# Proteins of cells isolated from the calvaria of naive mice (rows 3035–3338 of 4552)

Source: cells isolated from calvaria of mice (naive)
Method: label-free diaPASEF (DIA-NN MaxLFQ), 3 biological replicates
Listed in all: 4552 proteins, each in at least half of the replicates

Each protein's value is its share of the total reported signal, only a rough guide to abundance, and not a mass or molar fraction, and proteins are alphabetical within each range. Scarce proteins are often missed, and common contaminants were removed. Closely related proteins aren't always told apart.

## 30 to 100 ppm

4930512M02Rik
Add2
Akap13
Alg8
Apaf1
Arfgap1
Atp2b4
Bop1
Brd4
Cdk11b
Cep135
Cks2
Clasp1
Coasy
Col9a1
Commd4
Creld2
Dap3
Dennd10
Dus3l
Elp2
Emc3
Enpp2
Exoc3
Exosc4
Fam98b
Fbxo22
Fcho2
Gmds
Gng10
Gns
Golm1
Gtf2f1
Hpd
Hypk
Krit1
Micos13
Mix23
Mtmr4
Naxd
Nol9
Nrp1
Nrp2
Nudcd2
Pes1
Poldip2
Polr2l
Ppp3cb
Prpf38a
Prpsap1
Prrc2c
Psmd10
Psmg2
Ptpn7
Ptpro
Rad50
Rcn2
Rcor1
Rexo2
Rpap3
Sacs
Smarca2
Tubgcp2
Ufsp2
Vps51
Wapl
Wnk3

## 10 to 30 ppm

Aak1
Aamp
Abcc3
Abcd3
Abcf2
Abl1/Abl2
Acot13
Acsf3
Adissp
Agpat2
Ahctf1
Alas2
Aldob
Anapc2
Angptl3
Anxa10
Ap1s1
Arhgap30
Arhgef18
Arid3a
Arid4a
Arl2
Atad2
Atl2
Atp6ap2
Aup1
Bag2
Bcas2
Bccip
Bckdha
Bnip1
Bola1
Bysl
Cand2
Carm1
Ccnt1
Cct6b
Cdc26
Cdc42bpa
Cdkn1b
Celf1
Cers2
Cetn3
Ciao2a
Cnn3
Cnot3
Cog5
Col14a1
Col15a1
Comtd1
Cpd
Cpsf2
Crat
Cstf2/Cstf2t
Ctdp1
Ctsk
Cul5
Dctn6
Ddx24
Denr
Dnajc16
Dnajc17
Dpp9
Dym
Dynlrb1
Eed
Efemp1
Egfr
Ehbp1l1
Ehmt2
Epn1
Erbin
Exoc1
Exoc8
Exosc10
Fdxr
Fkbp5
Flad1
Fnta
Fstl1
Fut11
Fyb1
Gale
Galt
Gm11639
Golga2
Gstt2
Gstz1
Gtf2f2
Hgsnat
Hmga1
Hnrnph3
Hspa2
Hvcn1
Iah1
Icam2
Ikzf1
Il36g
Incenp
Irf2bp2
Itgav
Jakmip2
Keap1
Kif16b
Lama1
Lancl1
Lgsn
Lrrc40
Maoa
Mbd2
Mcmbp
Mcu
Mdc1
Mia
Mia3
Mmp25
Mospd2
Ms4a1
Mtx2
Myef2
Nanp
Nat10
Ncaph
Nck1
Ndufa8
Ndufb7
Nek6/Nek7
Nek9
Nipbl
Nr3c1
Nsdhl
Nudcd1
Nudt3
Nup43
Nup58
Oit3
Osbpl9
Oxa1l
Pcdhgc3
Pcif1
Pcolce
Pcyt1a
Pdcd5
Pde12
Pgm2l1
Pi4k2a
Pigs
Pigt
Pik3r4
Pip4k2c
Plaat3
Plcl2
Plod3
Pmf1
Ppfia3
Ppip5k2
Ppm1f
Ppp1r8
Ppp2ca
Ppp4r3a
Prkd2
Psmg3
Rab11fip1
Rab27b
Rad23a
Rasl10b
Rbm10
Rbm12
Rbm28
Rdh12
Rdh14
Rela
Relb
Rflnb
Rgs14
Ribc2
Ripk1
Rnf168
Rnf40
Rrp12
Sar1a
Scrn3
Selenof
Selenoo
Septin6
Serf2
Serpina11
Sf3a2
Sirt2
Slc25a37
Slc43a1
Smc1b
Sms
Sntb2
Snx27
Spast
Srpra
Stfa2
Stim2
Strip1
Stx11
Stx8
Synrg
Tagln
Tarbp1
Tbl1xr1
Terf2
Tgoln1
Themis2
Thumpd3
Tmbim6
Tnks
Tnpo2
Tomm40
Tor1aip2
Tradd
Trim32
Tsc22d4
Tsfm
Tssc4
Txndc9
Uba6
Uba7
Ubap2
Ube2a
Ube4a
Ubr2
Ugt1a7
Unc79
Uqcr11
Usp24
Vps33b
Washc1
Wdr37
Wrnip1
Zc3h15
Zcchc8